Title: XPO5 Exportin 5 in Chlorocebus sabaeus

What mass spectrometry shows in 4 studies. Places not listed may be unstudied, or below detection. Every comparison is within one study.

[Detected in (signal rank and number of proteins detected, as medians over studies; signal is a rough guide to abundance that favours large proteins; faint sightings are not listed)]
Vero E6 cells  rank 1200 of 5100 (2 studies, 940 to 1400)
Vero E6 cells (Chlorocebus sabaeus with Severe acute respiratory syndrome coronavirus 2)  rank 1100 of 4400 (3 studies, 1100 to 1800)
COS-7 cells  rank 2100 of 7900 (1 study)